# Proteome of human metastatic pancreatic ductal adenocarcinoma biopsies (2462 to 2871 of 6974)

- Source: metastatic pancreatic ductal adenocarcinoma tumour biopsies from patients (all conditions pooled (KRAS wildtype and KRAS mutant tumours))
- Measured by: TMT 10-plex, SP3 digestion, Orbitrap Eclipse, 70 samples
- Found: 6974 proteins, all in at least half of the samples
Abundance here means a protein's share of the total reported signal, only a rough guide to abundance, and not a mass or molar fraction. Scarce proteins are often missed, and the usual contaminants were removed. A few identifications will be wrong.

- TRIO and F-actin-binding protein (TRIOBP): 42 ppm
- RNA-binding protein 15 (RBM15): 42 ppm
- Nucleoside diphosphate kinase A (NME1): 42 ppm
- Stomatin-like protein 2, mitochondrial (STOML2): 42 ppm
- Plasminogen activator inhibitor 1 (SERPINE1): 42 ppm
- Derlin-1 (DERL1): 42 ppm
- SH2/SH3 adapter protein NCK1 (NCK1): 42 ppm
- Protein DOP1B (DOP1B): 42 ppm
- Dolichol-phosphate mannosyltransferase subunit 1 (DPM1): 42 ppm
- Apoptosis-stimulating of p53 protein 2 (TP53BP2): 42 ppm
- Heme oxygenase 2 (HMOX2): 42 ppm
- Phosphorylase b kinase regulatory subunit alpha, liver isoform (PHKA2): 42 ppm
- APOBEC1 complementation factor (A1CF): 42 ppm
- Craniofacial development protein 1 (CFDP1): 42 ppm
- Huntingtin (HTT): 42 ppm
- Immunoglobulin lambda variable 9-49 (IGLV9-49): 42 ppm
- Ribosomal RNA processing protein 1 homolog A (RRP1): 42 ppm
- EH domain-binding protein 1 (EHBP1): 42 ppm
- Thyroid receptor-interacting protein 11 (TRIP11): 42 ppm
- Angiotensinogen (AGT): 42 ppm
- Translocating chain-associated membrane protein 1 (TRAM1): 42 ppm
- NEDD4-binding protein 1 (N4BP1): 42 ppm
- V-type proton ATPase 116 kDa subunit a 3 (TCIRG1): 42 ppm
- Phosphatidylinositol 5-phosphate 4-kinase type-2 gamma (PIP4K2C): 42 ppm
- Collagen alpha-1(II) chain (COL2A1): 42 ppm
- Septin-6 (SEPTIN6): 42 ppm
- Translation initiation factor IF-2, mitochondrial (MTIF2): 42 ppm
- Protein Niban 1 (NIBAN1): 42 ppm
- Vitamin K epoxide reductase complex subunit 1-like protein 1 (VKORC1L1): 42 ppm
- CD59 glycoprotein (CD59): 42 ppm
- Tyrosine-protein kinase SYK (SYK): 42 ppm
- E3 ubiquitin-protein ligase synoviolin (SYVN1): 42 ppm
- Isopentenyl-diphosphate Delta-isomerase 1 (IDI1): 42 ppm
- TBC1 domain family member 9B (TBC1D9B): 42 ppm
- Mitochondrial ornithine transporter 1 (SLC25A15): 42 ppm
- Ubiquitin carboxyl-terminal hydrolase 47 (USP47): 42 ppm
- Bifunctional 3'-phosphoadenosine 5'-phosphosulfate synthase 1 (PAPSS1): 42 ppm
- Nuclear pore complex protein Nup107 (NUP107): 42 ppm
- Transmembrane emp24 domain-containing protein 3 (TMED3): 42 ppm
- Replication factor C subunit 1 (RFC1): 42 ppm
- Importin-5 (IPO5): 42 ppm
- Protein FAM162A (FAM162A): 41 ppm
- Lipase maturation factor 2 (LMF2): 41 ppm
- Far upstream element-binding protein 3 (FUBP3): 41 ppm
- Ras-related protein Rab-27A (RAB27A): 41 ppm
- Cytochrome P450 4F2 (CYP4F2): 41 ppm
- Transmembrane protein 120A (TMEM120A): 41 ppm
- Calcium homeostasis endoplasmic reticulum protein (CHERP): 41 ppm
- Mitotic spindle assembly checkpoint protein MAD1 (MAD1L1): 41 ppm
- Ephrin type-A receptor 2 (EPHA2): 41 ppm
- Paired amphipathic helix protein Sin3a (SIN3A): 41 ppm
- Phospholipid hydroperoxide glutathione peroxidase GPX4 (GPX4): 41 ppm
- Dual specificity mitogen-activated protein kinase kinase 2 (MAP2K2): 41 ppm
- OCIA domain-containing protein 1 (OCIAD1): 41 ppm
- Pre-mRNA 3'-end-processing factor FIP1 (FIP1L1): 41 ppm
- Thyroid hormone receptor-associated protein 3 (THRAP3): 41 ppm
- Cytochrome P450 3A7 (CYP3A7): 41 ppm
- RWD domain-containing protein 1 (RWDD1): 41 ppm
- Collagen alpha-1(VII) chain (COL7A1): 41 ppm
- E3 ubiquitin-protein ligase UBR5 (UBR5): 41 ppm
- Vesicle transport protein GOT1B (GOLT1B): 41 ppm
- Ankyrin repeat and LEM domain-containing protein 2 (ANKLE2): 41 ppm
- Microtubule-associated protein RP/EB family member 1 (MAPRE1): 41 ppm
- Beta-galactoside alpha-2,6-sialyltransferase 1 (ST6GAL1): 41 ppm
- Mitochondrial-processing peptidase subunit alpha (PMPCA): 41 ppm
- A-kinase anchor protein 1, mitochondrial (AKAP1): 41 ppm
- Tropomodulin-3 (TMOD3): 41 ppm
- CD151 antigen (CD151): 41 ppm
- LLGL scribble cell polarity complex component 2 (LLGL2): 41 ppm
- Myosin light chain 3 (MYL3): 41 ppm
- Retinoid-inducible serine carboxypeptidase (SCPEP1): 41 ppm
- 3-beta-hydroxysteroid-Delta(8),Delta(7)-isomerase (EBP): 41 ppm
- Serine/threonine-protein kinase WNK1 (WNK1): 41 ppm
- (3R)-3-hydroxyacyl-CoA dehydrogenase (HSD17B8): 41 ppm
- Glutamine-dependent NAD(+) synthetase (NADSYN1): 41 ppm
- Erbin (ERBIN): 41 ppm
- Tudor and KH domain-containing protein (TDRKH): 41 ppm
- MKI67 FHA domain-interacting nucleolar phosphoprotein (NIFK): 41 ppm
- Inositol-3-phosphate synthase 1 (ISYNA1): 40 ppm
- Insulin receptor substrate 1 (IRS1): 40 ppm
- Vacuolar protein sorting-associated protein 26B (VPS26B): 40 ppm
- Nucleoporin SEH1 (SEH1L): 40 ppm
- Glutathione hydrolase 1 proenzyme (GGT1): 40 ppm
- Nexilin (NEXN): 40 ppm
- Large proline-rich protein BAG6 (BAG6): 40 ppm
- Amyloid beta A4 precursor protein-binding family B member 1-interacting protein (APBB1IP): 40 ppm
- Dipeptidyl peptidase 2 (DPP7): 40 ppm
- Filamin-binding LIM protein 1 (FBLIM1): 40 ppm
- Phospholipid scramblase 1 (PLSCR1): 40 ppm
- Protein transport protein Sec24A (SEC24A): 40 ppm
- 1-phosphatidylinositol 4,5-bisphosphate phosphodiesterase beta-3 (PLCB3): 40 ppm
- PITH domain-containing protein 1 (PITHD1): 40 ppm
- RNA-binding protein 12B (RBM12B): 40 ppm
- Transmembrane protein 263 (TMEM263): 40 ppm
- Serine/threonine-protein kinase TAO3 (TAOK3): 40 ppm
- Programmed cell death protein 5 (PDCD5): 40 ppm
- Mitochondrial transcription rescue factor 1 (MTRES1): 40 ppm
- Protein mono-ADP-ribosyltransferase PARP14 (PARP14): 40 ppm
- Rho GTPase-activating protein 17 (ARHGAP17): 40 ppm
- AP2-associated protein kinase 1 (AAK1): 40 ppm
- CDGSH iron-sulfur domain-containing protein 1 (CISD1): 40 ppm
- Translational activator of cytochrome c oxidase 1 (TACO1): 40 ppm
- Vacuolar protein sorting-associated protein 4A (VPS4A): 40 ppm
- Low affinity immunoglobulin gamma Fc region receptor III-B (FCGR3B): 40 ppm
- ADP-ribosylation factor-like protein 6-interacting protein 1 (ARL6IP1): 40 ppm
- V-type proton ATPase subunit H (ATP6V1H): 40 ppm
- Immunoglobulin heavy variable 5-10-1 (IGHV5-10-1): 40 ppm
- Cytokine-like nuclear factor N-PAC (GLYR1): 40 ppm
- Phosphatidate cytidylyltransferase 2 (CDS2): 40 ppm
- Rab GTPase-activating protein 1 (RABGAP1): 40 ppm
- Probable ATP-dependent RNA helicase DDX60 (DDX60): 40 ppm
- Carbonyl reductase [NADPH] 3 (CBR3): 39 ppm
- Eukaryotic translation initiation factor 4E (EIF4E): 39 ppm
- Casein kinase II subunit alpha (CSNK2A1): 39 ppm
- Neurabin-2 (PPP1R9B): 39 ppm
- Density-regulated protein (DENR): 39 ppm
- Shiftless antiviral inhibitor of ribosomal frameshifting protein (SHFL): 39 ppm
- TIP41-like protein (TIPRL): 39 ppm
- rRNA methyltransferase 3, mitochondrial (MRM3): 39 ppm
- Protein MEMO1 (MEMO1): 39 ppm
- All-trans-retinol 13,14-reductase (RETSAT): 39 ppm
- 3-hydroxy-3-methylglutaryl-coenzyme A reductase (HMGCR): 39 ppm
- DnaJ homolog subfamily B member 9 (DNAJB9): 39 ppm
- Transcription elongation factor SPT6 (SUPT6H): 39 ppm
- Large ribosomal subunit protein mL45 (MRPL45): 39 ppm
- Wolframin (WFS1): 39 ppm
- Protein HEXIM1 (HEXIM1): 39 ppm
- Abscission/NoCut checkpoint regulator (ZFYVE19): 39 ppm
- Collagen alpha-1(XXII) chain (COL22A1): 39 ppm
- ESF1 homolog (ESF1): 39 ppm
- Zinc finger protein 143 (ZNF143): 39 ppm
- 1-phosphatidylinositol 4,5-bisphosphate phosphodiesterase gamma-2 (PLCG2): 39 ppm
- SUN domain-containing protein 1 (SUN1): 39 ppm
- Zinc finger CCCH domain-containing protein 4 (ZC3H4): 39 ppm
- Protein HTATIP2 (HTATIP2): 39 ppm
- ADP-ribosylation factor GTPase-activating protein 1 (ARFGAP1): 39 ppm
- Trefoil factor 3 (TFF3): 39 ppm
- Coatomer subunit gamma-2 (COPG2): 39 ppm
- Choline transporter-like protein 2 (SLC44A2): 39 ppm
- Deubiquitinating protein VCPIP1 (VCPIP1): 39 ppm
- Adenosine 5'-monophosphoramidase HINT2 (HINT2): 39 ppm
- Syntaxin-18 (STX18): 39 ppm
- Ribosome biogenesis protein BOP1 (BOP1): 39 ppm
- MAP7 domain-containing protein 1 (MAP7D1): 39 ppm
- ATP-binding cassette sub-family E member 1 (ABCE1): 39 ppm
- Very-long-chain (3R)-3-hydroxyacyl-CoA dehydratase 2 (HACD2): 38 ppm
- Low-density lipoprotein receptor (LDLR): 38 ppm
- CCHC-type zinc finger nucleic acid binding protein (CNBP): 38 ppm
- PRKC apoptosis WT1 regulator protein (PAWR): 38 ppm
- Mitochondrial import receptor subunit TOM34 (TOMM34): 38 ppm
- Protein Hook homolog 3 (HOOK3): 38 ppm
- Synaptopodin (SYNPO): 38 ppm
- Prolyl endopeptidase FAP (FAP): 38 ppm
- Ribokinase (RBKS): 38 ppm
- Endoplasmic reticulum mannosyl-oligosaccharide 1,2-alpha-mannosidase (MAN1B1): 38 ppm
- Disco-interacting protein 2 homolog B (DIP2B): 38 ppm
- Rootletin (CROCC): 38 ppm
- AP-2 complex subunit sigma (AP2S1): 38 ppm
- Lysosomal acid phosphatase (ACP2): 38 ppm
- Calsyntenin-1 (CLSTN1): 38 ppm
- Protein FAM3C (FAM3C): 38 ppm
- Pleckstrin homology domain-containing family F member 1 (PLEKHF1): 38 ppm
- Methionine adenosyltransferase 2 subunit beta (MAT2B): 38 ppm
- RNA 3'-terminal phosphate cyclase (RTCA): 38 ppm
- ATPase GET3 (GET3): 38 ppm
- Thioredoxin domain-containing protein 12 (TXNDC12): 38 ppm
- Peptidyl-prolyl cis-trans isomerase FKBP2 (FKBP2): 38 ppm
- High mobility group nucleosome-binding domain-containing protein 5 (HMGN5): 38 ppm
- Exocyst complex component 4 (EXOC4): 38 ppm
- A-kinase anchor protein 9 (AKAP9): 38 ppm
- Ras-related protein Rab-21 (RAB21): 38 ppm
- Large ribosomal subunit protein uL1m (MRPL1): 38 ppm
- Epsin-1 (EPN1): 38 ppm
- Sterile alpha motif domain-containing protein 9 (SAMD9): 38 ppm
- Transcription factor p65 (RELA): 38 ppm
- GRIP and coiled-coil domain-containing protein 1 (GCC1): 38 ppm
- Cytochrome P450 2B6 (CYP2B6): 38 ppm
- YTH domain-containing family protein 2 (YTHDF2): 38 ppm
- RNA-binding protein 12 (RBM12): 38 ppm
- CD82 antigen (CD82): 38 ppm
- Immunoglobulin lambda variable 4-69 (IGLV4-69): 38 ppm
- V-type proton ATPase subunit C 1 (ATP6V1C1): 38 ppm
- Alpha-N-acetylgalactosaminide alpha-2,6-sialyltransferase 1 (ST6GALNAC1): 38 ppm
- HLA class II histocompatibility antigen, DP beta 1 chain (HLA-DPB1): 38 ppm
- UBX domain-containing protein 7 (UBXN7): 38 ppm
- tRNA N6-adenosine threonylcarbamoyltransferase (OSGEP): 38 ppm
- NADH dehydrogenase [ubiquinone] 1 beta subcomplex subunit 10 (NDUFB10): 38 ppm
- Exocyst complex component 7 (EXOC7): 38 ppm
- SR-related and CTD-associated factor 4 (SCAF4): 38 ppm
- Cyclin-G-associated kinase (GAK): 37 ppm
- THO complex subunit 2 (THOC2): 37 ppm
- Prostaglandin F2 receptor negative regulator (PTGFRN): 37 ppm
- Cleavage and polyadenylation specificity factor subunit 1 (CPSF1): 37 ppm
- NADH dehydrogenase [ubiquinone] iron-sulfur protein 3, mitochondrial (NDUFS3): 37 ppm
- Huntingtin-interacting protein 1 (HIP1): 37 ppm
- Alpha-parvin (PARVA): 37 ppm
- Tubulin gamma-1 chain (TUBG1): 37 ppm
- Cullin-4A (CUL4A): 37 ppm
- WASH complex subunit 4 (WASHC4): 37 ppm
- Signal recognition particle subunit SRP54 (SRP54): 37 ppm
- WD repeat-containing protein 82 (WDR82): 37 ppm
- Protein NipSnap homolog 3A (NIPSNAP3A): 37 ppm
- Protein FAM50A (FAM50A): 37 ppm
- Actin-related protein 2/3 complex subunit 4 (ARPC4): 37 ppm
- Nuclear receptor-binding protein (NRBP1): 37 ppm
- Lymphatic vessel endothelial hyaluronic acid receptor 1 (LYVE1): 37 ppm
- Serum amyloid A-1 protein (SAA1): 37 ppm
- Occludin (OCLN): 37 ppm
- Syntaxin-7 (STX7): 37 ppm
- Vacuolar protein-sorting-associated protein 36 (VPS36): 37 ppm
- Guanine nucleotide-binding protein-like 1 (GNL1): 37 ppm
- Desmocollin-2 (DSC2): 37 ppm
- Translation initiation factor eIF2B subunit epsilon (EIF2B5): 37 ppm
- Chaperone Ric-8A (RIC8A): 37 ppm
- 26S proteasome non-ATPase regulatory subunit 9 (PSMD9): 37 ppm
- Rho guanine nucleotide exchange factor 6 (ARHGEF6): 37 ppm
- Serine--tRNA ligase, mitochondrial (SARS2): 37 ppm
- ATP-dependent RNA helicase DDX39A (DDX39A): 37 ppm
- Rho guanine nucleotide exchange factor 16 (ARHGEF16): 37 ppm
- Long-chain fatty acid transport protein 3 (SLC27A3): 37 ppm
- Nck-associated protein 1-like (NCKAP1L): 37 ppm
- Exocyst complex component 8 (EXOC8): 37 ppm
- Signal transducing adapter molecule 2 (STAM2): 37 ppm
- Chitobiosyldiphosphodolichol beta-mannosyltransferase (ALG1): 36 ppm
- BRISC complex subunit Abraxas 2 (ABRAXAS2): 36 ppm
- Large subunit GTPase 1 homolog (LSG1): 36 ppm
- Villin-like protein (VILL): 36 ppm
- Carboxypeptidase Q (CPQ): 36 ppm
- Mesoderm induction early response protein 1 (MIER1): 36 ppm
- NADH dehydrogenase [ubiquinone] iron-sulfur protein 8, mitochondrial (NDUFS8): 36 ppm
- Alpha-N-acetylgalactosaminidase (NAGA): 36 ppm
- Prefoldin subunit 3 (VBP1): 36 ppm
- Dr1-associated corepressor (DRAP1): 36 ppm
- 3'(2'),5'-bisphosphate nucleotidase 1 (BPNT1): 36 ppm
- Calpain-5 (CAPN5): 36 ppm
- Nuclear cap-binding protein subunit 2 (NCBP2): 36 ppm
- Ubiquitin-conjugating enzyme E2 N (UBE2N): 36 ppm
- Small nuclear ribonucleoprotein Sm D1 (SNRPD1): 36 ppm
- Mitochondrial pyruvate carrier 2 (MPC2): 36 ppm
- 4'-phosphopantetheine phosphatase (PANK4): 36 ppm
- Optineurin (OPTN): 36 ppm
- Telomerase RNA component interacting RNase (TRIR): 36 ppm
- NADH-ubiquinone oxidoreductase chain 5 (MT-ND5): 36 ppm
- Hexokinase-3 (HK3): 36 ppm
- mRNA export factor RAE1 (RAE1): 36 ppm
- Cell adhesion molecule CEACAM8 (CEACAM8): 36 ppm
- Beta-2-syntrophin (SNTB2): 36 ppm
- Arf-GAP with Rho-GAP domain, ANK repeat and PH domain-containing protein 1 (ARAP1): 36 ppm
- Pleckstrin homology-like domain family B member 1 (PHLDB1): 36 ppm
- Zinc finger protein 512 (ZNF512): 36 ppm
- Exocyst complex component 5 (EXOC5): 36 ppm
- Integrin beta-5 (ITGB5): 36 ppm
- Transmembrane protein 245 (TMEM245): 36 ppm
- Protein phosphatase inhibitor 2 (PPP1R2): 36 ppm
- Nipped-B-like protein (NIPBL): 36 ppm
- 5'-AMP-activated protein kinase subunit beta-2 (PRKAB2): 36 ppm
- Hypoxanthine-guanine phosphoribosyltransferase (HPRT1): 36 ppm
- Ectonucleoside triphosphate diphosphohydrolase 1 (ENTPD1): 36 ppm
- SH3 and PX domain-containing protein 2B (SH3PXD2B): 36 ppm
- Receptor expression-enhancing protein 3 (REEP3): 35 ppm
- Selenocysteine lyase (SCLY): 35 ppm
- Methionine aminopeptidase 1 (METAP1): 35 ppm
- Cyclin-Y (CCNY): 35 ppm
- Troponin T, fast skeletal muscle (TNNT3): 35 ppm
- MICOS complex subunit MIC27 (APOOL): 35 ppm
- Unconventional myosin-Ig (MYO1G): 35 ppm
- RNA-binding protein 4 (RBM4): 35 ppm
- Peptidyl-prolyl cis-trans isomerase NIMA-interacting 1 (PIN1): 35 ppm
- Pleiotropic regulator 1 (PLRG1): 35 ppm
- PHD and RING finger domain-containing protein 1 (PHRF1): 35 ppm
- Alkaline phosphatase, tissue-nonspecific isozyme (ALPL): 35 ppm
- Plasma alpha-L-fucosidase (FUCA2): 35 ppm
- Syntaxin-4 (STX4): 35 ppm
- Probable E3 ubiquitin-protein ligase HERC4 (HERC4): 35 ppm
- Fibronectin type-III domain-containing protein 3A (FNDC3A): 35 ppm
- Myomegalin (PDE4DIP): 35 ppm
- Adhesion G protein-coupled receptor E5 (ADGRE5): 35 ppm
- Dolichyl-phosphate beta-glucosyltransferase (ALG5): 35 ppm
- Ubiquitin-like modifier-activating enzyme 7 (UBA7): 35 ppm
- YTH domain-containing family protein 3 (YTHDF3): 35 ppm
- Leucyl-cystinyl aminopeptidase (LNPEP): 35 ppm
- HEAT repeat-containing protein 5B (HEATR5B): 35 ppm
- Integrin alpha-IIb (ITGA2B): 35 ppm
- DNA ligase 1 (LIG1): 35 ppm
- RalA-binding protein 1 (RALBP1): 35 ppm
- RRP15-like protein (RRP15): 35 ppm
- Endoplasmic reticulum metallopeptidase 1 (ERMP1): 35 ppm
- Glutathione peroxidase 2 (GPX2): 35 ppm
- Prolyl 4-hydroxylase subunit alpha-2 (P4HA2): 35 ppm
- Coagulation factor V (F5): 35 ppm
- U3 small nucleolar RNA-associated protein 14 homolog A (UTP14A): 35 ppm
- Parafibromin (CDC73): 35 ppm
- Anoctamin-1 (ANO1): 35 ppm
- Myosin-3 (MYH3): 35 ppm
- 4-hydroxy-2-oxoglutarate aldolase, mitochondrial (HOGA1): 35 ppm
- Neutrophil cytosol factor 2 (NCF2): 35 ppm
- ADP-ribosyl cyclase/cyclic ADP-ribose hydrolase 2 (BST1): 35 ppm
- REST corepressor 1 (RCOR1): 35 ppm
- Protein mono-ADP-ribosyltransferase PARP12 (PARP12): 35 ppm
- Stabilin-1 (STAB1): 35 ppm
- ATP-dependent RNA helicase DDX24 (DDX24): 35 ppm
- N-acetylgalactosaminyltransferase 7 (GALNT7): 35 ppm
- Ensconsin (MAP7): 35 ppm
- Structural maintenance of chromosomes protein 2 (SMC2): 35 ppm
- GTP:AMP phosphotransferase AK3, mitochondrial (AK3): 35 ppm
- Ubiquitin-protein ligase E3A (UBE3A): 35 ppm
- Nuclear pore complex protein Nup88 (NUP88): 35 ppm
- Small ribosomal subunit protein eS4, Y isoform 1 (RPS4Y1): 35 ppm
- Membrane cofactor protein (CD46): 35 ppm
- Isobutyryl-CoA dehydrogenase, mitochondrial (ACAD8): 34 ppm
- ATP-binding cassette sub-family F member 2 (ABCF2): 34 ppm
- Mitogen-activated protein kinase kinase kinase kinase 4 (MAP4K4): 34 ppm
- Vesicle-associated membrane protein 3 (VAMP3): 34 ppm
- Regulatory-associated protein of mTOR (RPTOR): 34 ppm
- Receptor-type tyrosine-protein phosphatase F (PTPRF): 34 ppm
- Retinol dehydrogenase 14 (RDH14): 34 ppm
- Phosphatidylinositol 3,4,5-trisphosphate-dependent Rac exchanger 1 protein (PREX1): 34 ppm
- DnaJ homolog subfamily C member 10 (DNAJC10): 34 ppm
- Sorting nexin-3 (SNX3): 34 ppm
- Ubiquitin carboxyl-terminal hydrolase 24 (USP24): 34 ppm
- Alanine--tRNA ligase, mitochondrial (AARS2): 34 ppm
- Ribosomal protein S6 kinase alpha-1 (RPS6KA1): 34 ppm
- Arylsulfatase L (ARSL): 34 ppm
- Bifunctional methylenetetrahydrofolate dehydrogenase/cyclohydrolase, mitochondrial (MTHFD2): 34 ppm
- Urokinase-type plasminogen activator (PLAU): 34 ppm
- Protein phosphatase 1F (PPM1F): 34 ppm
- Acetyl-coenzyme A synthetase 2-like, mitochondrial (ACSS1): 34 ppm
- Serine/arginine repetitive matrix protein 2 (SRRM2): 34 ppm
- Histone-arginine methyltransferase CARM1 (CARM1): 34 ppm
- Zinc finger matrin-type protein 2 (ZMAT2): 34 ppm
- UDP-glucuronosyltransferase 1A6 (UGT1A6): 34 ppm
- 3-oxoacyl-[acyl-carrier-protein] reductase (CBR4): 34 ppm
- PDZ and LIM domain protein 3 (PDLIM3): 34 ppm
- DNA mismatch repair protein Msh6 (MSH6): 34 ppm
- Leiomodin-1 (LMOD1): 34 ppm
- Ral GTPase-activating protein subunit beta (RALGAPB): 34 ppm
- CTP synthase 2 (CTPS2): 34 ppm
- NBAS subunit of NRZ tethering complex (NBAS): 34 ppm
- Thymocyte nuclear protein 1 (THYN1): 34 ppm
- Leucine zipper protein 1 (LUZP1): 34 ppm
- Large ribosomal subunit protein uL2m (MRPL2): 34 ppm
- Neutral amino acid transporter B(0) (SLC1A5): 34 ppm
- Macrophage receptor MARCO (MARCO): 34 ppm
- SH3 domain-binding glutamic acid-rich-like protein 2 (SH3BGRL2): 34 ppm
- Carboxypeptidase D (CPD): 34 ppm
- Gephyrin (GPHN): 34 ppm
- Protein LSM14 homolog B (LSM14B): 34 ppm
- Collagen alpha-1(XVII) chain (COL17A1): 34 ppm
- Glycine N-acyltransferase (GLYAT): 34 ppm
- Platelet-activating factor acetylhydrolase IB subunit alpha2 (PAFAH1B2): 34 ppm
- Lipolysis-stimulated lipoprotein receptor (LSR): 34 ppm
- Immunoglobulin lambda variable 1-51 (IGLV1-51): 34 ppm
- Apolipoprotein B receptor (APOBR): 34 ppm
- Rab GTPase-binding effector protein 1 (RABEP1): 34 ppm
- Guanine nucleotide-binding protein subunit alpha-11 (GNA11): 34 ppm
- Melanotransferrin (MELTF): 34 ppm
- Protein phosphatase 1 regulatory subunit 21 (PPP1R21): 34 ppm
- Histidine--tRNA ligase, mitochondrial (HARS2): 34 ppm
- Guanidino acid hydrolase, mitochondrial (AGMAT): 34 ppm
- Glutathione synthetase (GSS): 34 ppm
- Coiled-coil domain-containing protein 93 (CCDC93): 34 ppm
- Rab-like protein 6 (RABL6): 34 ppm
- Cohesin subunit SA-2 (STAG2): 33 ppm
- Protein arginine N-methyltransferase 3 (PRMT3): 33 ppm
- Nuclear pore complex protein Nup98-Nup96 (NUP98): 33 ppm
- Targeting protein for Xklp2 (TPX2): 33 ppm
- Coiled-coil domain-containing protein 9 (CCDC9): 33 ppm
- BolA-like protein 2 (BOLA2): 33 ppm
- Collagen alpha-6(VI) chain (COL6A6): 33 ppm
- Inositol polyphosphate 1-phosphatase (INPP1): 33 ppm
- Rabankyrin-5 (ANKFY1): 33 ppm
- Asparagine synthetase [glutamine-hydrolyzing] (ASNS): 33 ppm
- Follistatin-related protein 1 (FSTL1): 33 ppm
- Xylulose kinase (XYLB): 33 ppm
- Myotubularin-related protein 11 (MTMR11): 33 ppm
- Actin-related protein 8 (ACTR8): 33 ppm
- DNA ligase 3 (LIG3): 33 ppm
- Ornithine aminotransferase, mitochondrial (OAT): 33 ppm
- Remodeling and spacing factor 1 (RSF1): 33 ppm
- U6 snRNA-associated Sm-like protein LSm8 (LSM8): 33 ppm
- General transcription factor IIF subunit 1 (GTF2F1): 33 ppm
- Ubiquitin carboxyl-terminal hydrolase 4 (USP4): 33 ppm
- Selenide, water dikinase 2 (SEPHS2): 33 ppm
- Ethylmalonyl-CoA decarboxylase (ECHDC1): 33 ppm
- Thyroid receptor-interacting protein 6 (TRIP6): 33 ppm
- Germinal-center associated nuclear protein (MCM3AP): 33 ppm
- Partner of Y14 and mago (PYM1): 33 ppm
- DNA repair protein XRCC1 (XRCC1): 33 ppm
- Cytoplasmic dynein 1 light intermediate chain 1 (DYNC1LI1): 33 ppm
- Microtubule cross-linking factor 1 (MTCL1): 33 ppm
- 26S proteasome non-ATPase regulatory subunit 11 (PSMD11): 33 ppm
- Tubulin-specific chaperone C (TBCC): 33 ppm
- General transcription factor 3C polypeptide 5 (GTF3C5): 33 ppm
- Deoxynucleotidyltransferase terminal-interacting protein 2 (DNTTIP2): 33 ppm
- GPI-anchor transamidase component PIGT (PIGT): 33 ppm
- Pseudouridylate synthase 1 homolog (PUS1): 33 ppm
- Protein adenylyltransferase SelO, mitochondrial (SELENOO): 33 ppm
- O-phosphoseryl-tRNA(Sec) selenium transferase (SEPSECS): 33 ppm
- Schlafen family member 5 (SLFN5): 33 ppm
- Stromal cell-derived factor 2-like protein 1 (SDF2L1): 33 ppm
- Serine/threonine-protein kinase A-Raf (ARAF): 33 ppm
- 3-oxoacyl-[acyl-carrier-protein] synthase, mitochondrial (OXSM): 33 ppm
- CCR4-NOT transcription complex subunit 3 (CNOT3): 33 ppm
- Procollagen galactosyltransferase 2 (COLGALT2): 33 ppm
- Selenocysteine-specific elongation factor (EEFSEC): 33 ppm
- Nicotinate-nucleotide pyrophosphorylase [carboxylating] (QPRT): 33 ppm
- Cofilin-2 (CFL2): 33 ppm
- Annexin A8-like protein 1 (ANXA8L1): 33 ppm
- Pre-mRNA-splicing factor SYF1 (XAB2): 33 ppm
- Gasdermin-E (GSDME): 32 ppm